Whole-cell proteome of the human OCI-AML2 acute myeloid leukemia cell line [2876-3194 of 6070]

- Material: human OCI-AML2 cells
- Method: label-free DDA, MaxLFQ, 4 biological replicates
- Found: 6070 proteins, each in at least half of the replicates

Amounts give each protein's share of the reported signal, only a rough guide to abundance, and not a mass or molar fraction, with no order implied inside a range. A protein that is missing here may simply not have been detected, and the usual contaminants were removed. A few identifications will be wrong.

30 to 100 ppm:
{"symbol": "ACOT13", "name": "Acyl-coenzyme A thioesterase 13"}
{"symbol": "ACOT2", "name": "Acyl-coenzyme A thioesterase 2, mitochondrial"}
{"symbol": "ADA2", "name": "Adenosine deaminase 2"}
{"symbol": "AGPAT5", "name": "1-acyl-sn-glycerol-3-phosphate acyltransferase epsilon"}
{"symbol": "ANKRD17", "name": "Ankyrin repeat domain-containing protein 17"}
{"symbol": "AP3M1", "name": "AP-3 complex subunit mu-1"}
{"symbol": "AP3S1", "name": "AP-3 complex subunit sigma-1"}
{"symbol": "ARFGEF2", "name": "Brefeldin A-inhibited guanine nucleotide-exchange protein 2"}
{"symbol": "ARL6IP4", "name": "ADP-ribosylation factor-like protein 6-interacting protein 4"}
{"symbol": "ARMC1", "name": "Armadillo repeat-containing protein 1"}
{"symbol": "ASCC2", "name": "Activating signal cointegrator 1 complex subunit 2"}
{"symbol": "CASP2", "name": "Caspase-2"}
{"symbol": "CASP4", "name": "Caspase-4"}
{"symbol": "CBX4", "name": "E3 SUMO-protein ligase CBX4"}
{"symbol": "CCDC137", "name": "Coiled-coil domain-containing protein 137"}
{"symbol": "CCDC43", "name": "Coiled-coil domain-containing protein 43"}
{"symbol": "CCDC93", "name": "Coiled-coil domain-containing protein 93"}
{"symbol": "CD2BP2", "name": "CD2 antigen cytoplasmic tail-binding protein 2"}
{"symbol": "CDH13", "name": "Cadherin-13"}
{"symbol": "CDK13", "name": "Cyclin-dependent kinase 13"}
{"symbol": "CDK9", "name": "Cyclin-dependent kinase 9"}
{"symbol": "CEBPD", "name": "CCAAT/enhancer-binding protein delta"}
{"symbol": "CEP43", "name": "Centrosomal protein 43"}
{"symbol": "CHD2", "name": "Chromodomain-helicase-DNA-binding protein 2"}
{"symbol": "CHMP4A", "name": "Charged multivesicular body protein 4a"}
{"symbol": "CHP1", "name": "Calcineurin B homologous protein 1"}
{"symbol": "CLPTM1", "name": "Putative lipid scramblase CLPTM1"}
{"symbol": "CNOT3", "name": "CCR4-NOT transcription complex subunit 3"}
{"symbol": "COG5", "name": "Conserved oligomeric Golgi complex subunit 5"}
{"symbol": "CPPED1", "name": "Serine/threonine-protein phosphatase CPPED1"}
{"symbol": "CRACR2A", "name": "EF-hand calcium-binding domain-containing protein 4B"}
{"symbol": "CRYZ", "name": "Quinone oxidoreductase"}
{"symbol": "CTNND1", "name": "Catenin delta-1"}
{"symbol": "DDX3Y", "name": "ATP-dependent RNA helicase DDX3Y"}
{"symbol": "DHX29", "name": "ATP-dependent RNA helicase DHX29"}
{"symbol": "DPP7", "name": "Dipeptidyl peptidase 2"}
{"symbol": "EDEM3", "name": "ER degradation-enhancing alpha-mannosidase-like protein 3"}
{"symbol": "EGLN1", "name": "Egl nine homolog 1"}
{"symbol": "EHD4", "name": "EH domain-containing protein 4"}
{"symbol": "ELMO2", "name": "Engulfment and cell motility protein 2"}
{"symbol": "EMILIN1", "name": "EMILIN-1"}
{"symbol": "EP400", "name": "E1A-binding protein p400"}
{"symbol": "ERGIC3", "name": "Endoplasmic reticulum-Golgi intermediate compartment protein 3"}
{"symbol": "EXOC8", "name": "Exocyst complex component 8"}
{"symbol": "EXOSC2", "name": "Exosome complex component RRP4"}
{"symbol": "FADS1", "name": "Acyl-CoA (8-3)-desaturase"}
{"symbol": "FAM3C", "name": "Protein FAM3C"}
{"symbol": "GALNT1", "name": "Polypeptide N-acetylgalactosaminyltransferase 1"}
{"symbol": "GCA", "name": "Grancalcin"}
{"symbol": "GGPS1", "name": "Geranylgeranyl pyrophosphate synthase"}
{"symbol": "GNPDA1", "name": "Glucosamine-6-phosphate deaminase 1"}
{"symbol": "HEBP1", "name": "Heme-binding protein 1"}
{"symbol": "HIBCH", "name": "3-hydroxyisobutyryl-CoA hydrolase, mitochondrial"}
{"symbol": "HINT2", "name": "Adenosine 5'-monophosphoramidase HINT2"}
{"symbol": "HK3", "name": "Hexokinase-3"}
{"symbol": "HTATIP2", "name": "Protein HTATIP2"}
{"symbol": "HVCN1", "name": "Voltage-gated hydrogen channel 1"}
{"symbol": "IGBP1", "name": "Immunoglobulin-binding protein 1"}
{"symbol": "INTS5", "name": "Integrator complex subunit 5"}
{"symbol": "KEAP1", "name": "Kelch-like ECH-associated protein 1"}
{"symbol": "KIF22", "name": "Kinesin-like protein KIF22"}
{"symbol": "KMT2D", "name": "Histone-lysine N-methyltransferase 2D"}
{"symbol": "KNTC1", "name": "Kinetochore-associated protein 1"}
{"symbol": "LAMTOR3", "name": "Ragulator complex protein LAMTOR3"}
{"symbol": "LIMD2", "name": "LIM domain-containing protein 2"}
{"symbol": "LUZP1", "name": "Leucine zipper protein 1"}
{"symbol": "MAGT1", "name": "Dolichyl-diphosphooligosaccharide--protein glycosyltransferase subunit MAGT1"}
{"symbol": "MAK16", "name": "Protein MAK16 homolog"}
{"symbol": "MAN2A1", "name": "Alpha-mannosidase 2"}
{"symbol": "MARK2", "name": "Serine/threonine-protein kinase MARK2"}
{"symbol": "MMTAG2", "name": "Multiple myeloma tumor-associated protein 2"}
{"symbol": "MPHOSPH8", "name": "M-phase phosphoprotein 8"}
{"symbol": "MRPL17", "name": "Large ribosomal subunit protein bL17m"}
{"symbol": "MRPL19", "name": "Large ribosomal subunit protein bL19m"}
{"symbol": "MRPL44", "name": "Large ribosomal subunit protein mL44"}
{"symbol": "MRPL9", "name": "Large ribosomal subunit protein bL9m"}
{"symbol": "MRPS26", "name": "Small ribosomal subunit protein mS26"}
{"symbol": "MRRF", "name": "Ribosome-recycling factor, mitochondrial"}
{"symbol": "NBAS", "name": "NBAS subunit of NRZ tethering complex"}
{"symbol": "NDUFAF1", "name": "Complex I intermediate-associated protein 30, mitochondrial"}
{"symbol": "NDUFB6", "name": "NADH dehydrogenase [ubiquinone] 1 beta subcomplex subunit 6"}
{"symbol": "NDUFS4", "name": "NADH dehydrogenase [ubiquinone] iron-sulfur protein 4, mitochondrial"}
{"symbol": "NIF3L1", "name": "NIF3-like protein 1"}
{"symbol": "NOL7", "name": "U3 small nucleolar RNA-associated protein NOL7"}
{"symbol": "NOL8", "name": "Nucleolar protein 8"}
{"symbol": "NOM1", "name": "Nucleolar MIF4G domain-containing protein 1"}
{"symbol": "NOP9", "name": "Nucleolar protein 9"}
{"symbol": "NRBP1", "name": "Nuclear receptor-binding protein"}
{"symbol": "OGFOD1", "name": "Prolyl 3-hydroxylase OGFOD1"}
{"symbol": "PAK1", "name": "Serine/threonine-protein kinase PAK 1"}
{"symbol": "PBK", "name": "Lymphokine-activated killer T-cell-originated protein kinase"}
{"symbol": "PCYT2", "name": "Ethanolamine-phosphate cytidylyltransferase"}
{"symbol": "PEPD", "name": "Xaa-Pro dipeptidase"}
{"symbol": "PIN4", "name": "Peptidyl-prolyl cis-trans isomerase NIMA-interacting 4"}
{"symbol": "PINX1", "name": "PIN2/TERF1-interacting telomerase inhibitor 1"}
{"symbol": "PLCB3", "name": "1-phosphatidylinositol 4,5-bisphosphate phosphodiesterase beta-3"}
{"symbol": "PNO1", "name": "RNA-binding protein PNO1"}
{"symbol": "POLR3A", "name": "DNA-directed RNA polymerase III subunit RPC1"}
{"symbol": "PPIL4", "name": "Peptidyl-prolyl cis-trans isomerase-like 4"}
{"symbol": "PRPF38A", "name": "Pre-mRNA-splicing factor 38A"}
{"symbol": "PTCD1", "name": "Pentatricopeptide repeat-containing protein 1, mitochondrial"}
{"symbol": "RAB4A", "name": "Ras-related protein Rab-4A"}
{"symbol": "RBBP5", "name": "Retinoblastoma-binding protein 5"}
{"symbol": "RCN2", "name": "Reticulocalbin-2"}
{"symbol": "RNF126", "name": "E3 ubiquitin-protein ligase RNF126"}
{"symbol": "SAP130", "name": "Histone deacetylase complex subunit SAP130"}
{"symbol": "SBDS", "name": "Ribosome maturation protein SBDS"}
{"symbol": "SEPTIN1", "name": "Septin-1"}
{"symbol": "SLC4A2", "name": "Anion exchange protein 2"}
{"symbol": "SPAG7", "name": "Sperm-associated antigen 7"}
{"symbol": "SPG21", "name": "Maspardin"}
{"symbol": "SYAP1", "name": "Synapse-associated protein 1"}
{"symbol": "THEMIS2", "name": "Protein THEMIS2"}
{"symbol": "TMED8", "name": "Protein TMED8"}
{"symbol": "TMEM205", "name": "Transmembrane protein 205"}
{"symbol": "TOR1A", "name": "Torsin-1A"}
{"symbol": "TOR3A", "name": "Torsin-3A"}
{"symbol": "TRIP11", "name": "Thyroid receptor-interacting protein 11"}
{"symbol": "UBE2E2", "name": "Ubiquitin-conjugating enzyme E2 E2"}
{"symbol": "UBL4A", "name": "Ubiquitin-like protein 4A"}
{"symbol": "UTP3", "name": "Something about silencing protein 10"}
{"symbol": "VPS33A", "name": "Vacuolar protein sorting-associated protein 33A"}
{"symbol": "WDR44", "name": "WD repeat-containing protein 44"}
{"symbol": "WRN", "name": "Bifunctional 3'-5' exonuclease/ATP-dependent helicase WRN"}
{"symbol": "ZBTB7A", "name": "Zinc finger and BTB domain-containing protein 7A"}
{"symbol": "ZNRD2", "name": "Protein ZNRD2"}

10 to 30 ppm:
{"gene": "ABHD12", "description": "Lysophosphatidylserine lipase ABHD12"}
{"gene": "ACADSB", "description": "Short/branched chain specific acyl-CoA dehydrogenase, mitochondrial"}
{"gene": "ACAP1", "description": "Arf-GAP with coiled-coil, ANK repeat and PH domain-containing protein 1"}
{"gene": "ACOT9", "description": "Acyl-coenzyme A thioesterase 9, mitochondrial"}
{"gene": "ACSF3", "description": "Malonate--CoA ligase ACSF3, mitochondrial"}
{"gene": "ACSS1", "description": "Acetyl-coenzyme A synthetase 2-like, mitochondrial"}
{"gene": "ADPRS", "description": "ADP-ribosylhydrolase ARH3"}
{"gene": "AKT1", "description": "RAC-alpha serine/threonine-protein kinase"}
{"gene": "ALG1", "description": "Chitobiosyldiphosphodolichol beta-mannosyltransferase"}
{"gene": "ALKBH2", "description": "DNA oxidative demethylase ALKBH2"}
{"gene": "ANAPC7", "description": "Anaphase-promoting complex subunit 7"}
{"gene": "AP1G2", "description": "AP-1 complex subunit gamma-like 2"}
{"gene": "AP2S1", "description": "AP-2 complex subunit sigma"}
{"gene": "APLP2", "description": "Amyloid beta precursor like protein 2"}
{"gene": "ARHGAP9", "description": "Rho GTPase-activating protein 9"}
{"gene": "ARRB2", "description": "Beta-arrestin-2"}
{"gene": "ATRIP", "description": "ATR-interacting protein"}
{"gene": "AURKB", "description": "Aurora kinase B"}
{"gene": "BABAM1", "description": "BRISC and BRCA1-A complex member 1"}
{"gene": "BPNT2", "description": "Golgi-resident adenosine 3',5'-bisphosphate 3'-phosphatase"}
{"gene": "BRK1", "description": "Protein BRICK1"}
{"gene": "C11orf54", "description": "Ester hydrolase C11orf54"}
{"gene": "CD93", "description": "Complement component C1q receptor"}
{"gene": "CDA", "description": "Cytidine deaminase"}
{"gene": "CDC123", "description": "Translation initiation factor eIF2 assembly protein"}
{"gene": "CDK5", "description": "Cyclin-dependent kinase 5"}
{"gene": "CENPV", "description": "Centromere protein V"}
{"gene": "CHAF1B", "description": "Chromatin assembly factor 1 subunit B"}
{"gene": "CHD7", "description": "Chromodomain-helicase-DNA-binding protein 7"}
{"gene": "CHD8", "description": "Chromodomain-helicase-DNA-binding protein 8"}
{"gene": "CHLSN", "description": "Protein cholesin"}
{"gene": "CHMP5", "description": "Charged multivesicular body protein 5"}
{"gene": "CIT", "description": "Citron Rho-interacting kinase"}
{"gene": "CKAP2", "description": "Cytoskeleton-associated protein 2"}
{"gene": "CMSS1", "description": "Protein CMSS1"}
{"gene": "CNOT10", "description": "CCR4-NOT transcription complex subunit 10"}
{"gene": "CNTRL", "description": "Centriolin"}
{"gene": "CPM", "description": "Carboxypeptidase M"}
{"gene": "CRTAP", "description": "Cartilage-associated protein"}
{"gene": "CTSL", "description": "Procathepsin L"}
{"gene": "DCUN1D5", "description": "DCN1-like protein 5"}
{"gene": "DDHD1", "description": "Phospholipase DDHD1"}
{"gene": "DENND1C", "description": "DENN domain-containing protein 1C"}
{"gene": "DGKA", "description": "Diacylglycerol kinase alpha"}
{"gene": "DLG1", "description": "Disks large homolog 1"}
{"gene": "DMAC1", "description": "Distal membrane-arm assembly complex protein 1"}
{"gene": "DNAJB6", "description": "DnaJ homolog subfamily B member 6"}
{"gene": "DNAJC10", "description": "DnaJ homolog subfamily C member 10"}
{"gene": "DNAJC11", "description": "DnaJ homolog subfamily C member 11"}
{"gene": "DNAJC19", "description": "Mitochondrial import inner membrane translocase subunit TIM14"}
{"gene": "DNTTIP1", "description": "Deoxynucleotidyltransferase terminal-interacting protein 1"}
{"gene": "DRG2", "description": "Developmentally-regulated GTP-binding protein 2"}
{"gene": "DUSP12", "description": "Dual specificity protein phosphatase 12"}
{"gene": "DUSP3", "description": "Dual specificity protein phosphatase 3"}
{"gene": "DYNC1LI2", "description": "Cytoplasmic dynein 1 light intermediate chain 2"}
{"gene": "EML4", "description": "Echinoderm microtubule-associated protein-like 4"}
{"gene": "ERBIN", "description": "Erbin"}
{"gene": "FADD", "description": "FAS-associated death domain protein"}
{"gene": "FAM91A1", "description": "Protein FAM91A1"}
{"gene": "FLYWCH2", "description": "FLYWCH family member 2"}
{"gene": "FXN", "description": "Frataxin, mitochondrial"}
{"gene": "GALK2", "description": "N-acetylgalactosamine kinase"}
{"gene": "GGA1", "description": "ADP-ribosylation factor-binding protein GGA1"}
{"gene": "GGA2", "description": "ADP-ribosylation factor-binding protein GGA2"}
{"gene": "GHITM", "description": "Growth hormone-inducible transmembrane protein"}
{"gene": "GLMN", "description": "Glomulin"}
{"gene": "GMPR2", "description": "GMP reductase 2"}
{"gene": "GNA13", "description": "Guanine nucleotide-binding protein subunit alpha-13"}
{"gene": "GNAQ", "description": "Guanine nucleotide-binding protein G(q) subunit alpha"}
{"gene": "GNL3L", "description": "Guanine nucleotide-binding protein-like 3-like protein"}
{"gene": "GPSM3", "description": "G-protein-signaling modulator 3"}
{"gene": "HCK", "description": "Tyrosine-protein kinase HCK"}
{"gene": "HDHD2", "description": "Haloacid dehalogenase-like hydrolase domain-containing protein 2"}
{"gene": "HEATR5B", "description": "HEAT repeat-containing protein 5B"}
{"gene": "HMMR", "description": "Hyaluronan mediated motility receptor"}
{"gene": "INCENP", "description": "Inner centromere protein"}
{"gene": "INF2", "description": "Inverted formin-2"}
{"gene": "INTS9", "description": "Integrator complex subunit 9"}
{"gene": "IRF3", "description": "Interferon regulatory factor 3"}
{"gene": "IRF5", "description": "Interferon regulatory factor 5"}
{"gene": "IRS2", "description": "Insulin receptor substrate 2"}
{"gene": "IST1", "description": "IST1 homolog"}
{"gene": "KAT7", "description": "Histone acetyltransferase KAT7"}
{"gene": "KDM2A", "description": "Lysine-specific demethylase 2A"}
{"gene": "KIAA1143", "description": "Uncharacterized protein KIAA1143"}
{"gene": "KNOP1", "description": "Lysine-rich nucleolar protein 1"}
{"gene": "LAGE3", "description": "EKC/KEOPS complex subunit LAGE3"}
{"gene": "LARP4", "description": "La-related protein 4"}
{"gene": "LEMD3", "description": "Inner nuclear membrane protein Man1"}
{"gene": "LGALS8", "description": "Galectin-8"}
{"gene": "LRRFIP2", "description": "Leucine-rich repeat flightless-interacting protein 2"}
{"gene": "LSM14B", "description": "Protein LSM14 homolog B"}
{"gene": "LYPLAL1", "description": "Lysophospholipase-like protein 1"}
{"gene": "LYRM7", "description": "Complex III assembly factor LYRM7"}
{"gene": "MAP2K4", "description": "Dual specificity mitogen-activated protein kinase kinase 4"}
{"gene": "MED23", "description": "Mediator of RNA polymerase II transcription subunit 23"}
{"gene": "METTL26", "description": "Methyltransferase-like 26"}
{"gene": "MLH1", "description": "DNA mismatch repair protein Mlh1"}
{"gene": "MORF4L2", "description": "Mortality factor 4-like protein 2"}
{"gene": "MRM1", "description": "rRNA methyltransferase 1, mitochondrial"}
{"gene": "MRPL14", "description": "Large ribosomal subunit protein uL14m"}
{"gene": "MRPL43", "description": "Large ribosomal subunit protein mL43"}
{"gene": "MRPL49", "description": "Large ribosomal subunit protein mL49"}
{"gene": "MRPL57", "description": "Large ribosomal subunit protein mL63"}
{"gene": "MRPS15", "description": "Small ribosomal subunit protein uS15m"}
{"gene": "MRPS6", "description": "Small ribosomal subunit protein bS6m"}
{"gene": "MT-CO3", "description": "Cytochrome c oxidase subunit 3"}
{"gene": "MTMR6", "description": "Phosphatidylinositol-3,5-bisphosphate 3-phosphatase MTMR6"}
{"gene": "MYD88", "description": "Myeloid differentiation primary response protein MyD88"}
{"gene": "NCAPG2", "description": "Condensin-2 complex subunit G2"}
{"gene": "NCEH1", "description": "Neutral cholesterol ester hydrolase 1"}
{"gene": "NDUFAF3", "description": "NADH dehydrogenase [ubiquinone] 1 alpha subcomplex assembly factor 3"}
{"gene": "NDUFC2/NDUFC2-KCTD14", "description": "NADH dehydrogenase [ubiquinone] 1 subunit C2"}
{"gene": "NELFE", "description": "Negative elongation factor E"}
{"gene": "NGDN", "description": "Neuroguidin"}
{"gene": "NHLRC2", "description": "NHL repeat-containing protein 2"}
{"gene": "NLE1", "description": "Notchless protein homolog 1"}
{"gene": "NT5C", "description": "5'(3')-deoxyribonucleotidase, cytosolic type"}
{"gene": "OFD1", "description": "Centriole and centriolar satellite protein OFD1"}
{"gene": "ORC3", "description": "Origin recognition complex subunit 3"}
{"gene": "OSTC", "description": "Oligosaccharyltransferase complex subunit OSTC"}
{"gene": "PAG1", "description": "Phosphoprotein associated with glycosphingolipid-enriched microdomains 1"}
{"gene": "PAIP2", "description": "Polyadenylate-binding protein-interacting protein 2"}
{"gene": "PAK1IP1", "description": "p21-activated protein kinase-interacting protein 1"}
{"gene": "PCCA", "description": "Propionyl-CoA carboxylase alpha chain, mitochondrial"}
{"gene": "PCCB", "description": "Propionyl-CoA carboxylase beta chain, mitochondrial"}
{"gene": "PCLAF", "description": "PCNA-associated factor"}
{"gene": "PDLIM7", "description": "PDZ and LIM domain protein 7"}
{"gene": "PHKB", "description": "Phosphorylase b kinase regulatory subunit beta"}
{"gene": "PIH1D1", "description": "PIH1 domain-containing protein 1"}
{"gene": "PIK3C3", "description": "Phosphatidylinositol 3-kinase catalytic subunit type 3"}
{"gene": "PPP4R3B", "description": "Serine/threonine-protein phosphatase 4 regulatory subunit 3B"}
{"gene": "PRKAR2B", "description": "cAMP-dependent protein kinase type II-beta regulatory subunit"}
{"gene": "PTER", "description": "N-acetyltaurine hydrolase"}
{"gene": "RAB8B", "description": "Ras-related protein Rab-8B"}
{"gene": "RABEP2", "description": "Rab GTPase-binding effector protein 2"}
{"gene": "RBM19", "description": "Probable RNA-binding protein 19"}
{"gene": "RBM42", "description": "RNA-binding protein 42"}
{"gene": "RBPJ", "description": "Recombining binding protein suppressor of hairless"}
{"gene": "REEP4", "description": "Receptor expression-enhancing protein 4"}
{"gene": "RETSAT", "description": "All-trans-retinol 13,14-reductase"}
{"gene": "REXO4", "description": "RNA exonuclease 4"}
{"gene": "RFLNB", "description": "Refilin-B"}
{"gene": "RFTN1", "description": "Raftlin"}
{"gene": "RIOK1", "description": "Serine/threonine-protein kinase RIO1"}
{"gene": "RNF2", "description": "E3 ubiquitin-protein ligase RING2"}
{"gene": "RNF214", "description": "RING finger protein 214"}
{"gene": "SAR1B", "description": "Small COPII coat GTPase SAR1B"}
{"gene": "SCLY", "description": "Selenocysteine lyase"}
{"gene": "SHMT1", "description": "Serine hydroxymethyltransferase, cytosolic"}
{"gene": "SLC25A22", "description": "Mitochondrial glutamate carrier 1"}
{"gene": "SMAD4", "description": "Mothers against decapentaplegic homolog 4"}
{"gene": "SMC5", "description": "Structural maintenance of chromosomes protein 5"}
{"gene": "SNX17", "description": "Sorting nexin-17"}
{"gene": "SOAT1", "description": "Sterol O-acyltransferase 1"}
{"gene": "SP1", "description": "Transcription factor Sp1"}
{"gene": "SPCS1", "description": "Signal peptidase complex subunit 1"}
{"gene": "SPI1", "description": "Transcription factor PU.1"}
{"gene": "STAG1", "description": "Cohesin subunit SA-1"}
{"gene": "STX12", "description": "Syntaxin-12"}
{"gene": "STX8", "description": "Syntaxin-8"}
{"gene": "SUGP1", "description": "SURP and G-patch domain-containing protein 1"}
{"gene": "SYPL1", "description": "Synaptophysin-like protein 1"}
{"gene": "TAP1", "description": "Antigen peptide transporter 1"}
{"gene": "TBC1D1", "description": "TBC1 domain family member 1"}
{"gene": "TBK1", "description": "Serine/threonine-protein kinase TBK1"}
{"gene": "TESC", "description": "Calcineurin B homologous protein 3"}
{"gene": "TEX264", "description": "Testis-expressed protein 264"}
{"gene": "THUMPD3", "description": "tRNA (guanine(6)-N(2))-methyltransferase THUMP3"}
{"gene": "THYN1", "description": "Thymocyte nuclear protein 1"}
{"gene": "TIMM10", "description": "Mitochondrial import inner membrane translocase subunit Tim10"}
{"gene": "TK1", "description": "Thymidine kinase"}
{"gene": "TM9SF4", "description": "Transmembrane 9 superfamily member 4"}
{"gene": "TNPO2", "description": "Transportin-2"}
{"gene": "TOX4", "description": "TOX high mobility group box family member 4"}
{"gene": "TRAF2", "description": "TNF receptor-associated factor 2"}
{"gene": "TRAFD1", "description": "TRAF-type zinc finger domain-containing protein 1"}
{"gene": "TRIM56", "description": "E3 ubiquitin-protein ligase TRIM56"}
{"gene": "TRIP4", "description": "Activating signal cointegrator 1"}
{"gene": "TTF2", "description": "Transcription termination factor 2"}
{"gene": "UAP1L1", "description": "UDP-N-acetylhexosamine pyrophosphorylase-like protein 1"}
{"gene": "UBLCP1", "description": "Ubiquitin-like domain-containing CTD phosphatase 1"}
{"gene": "UBQLN2", "description": "Ubiquilin-2"}
{"gene": "URB2", "description": "Unhealthy ribosome biogenesis protein 2 homolog"}
{"gene": "UTP23", "description": "rRNA-processing protein UTP23 homolog"}
{"gene": "VAMP7", "description": "Vesicle-associated membrane protein 7"}
{"gene": "VIPAS39", "description": "Spermatogenesis-defective protein 39 homolog"}
{"gene": "XRCC4", "description": "DNA repair protein XRCC4"}
{"gene": "ZGPAT", "description": "Zinc finger CCCH-type with G patch domain-containing protein"}
{"gene": "ZMYND8", "description": "MYND-type zinc finger-containing chromatin reader ZMYND8"}
{"gene": "ZNF281", "description": "Zinc finger protein 281"}
{"gene": "ZNF451", "description": "E3 SUMO-protein ligase ZNF451"}
{"gene": "ZNF787", "description": "Zinc finger protein 787"}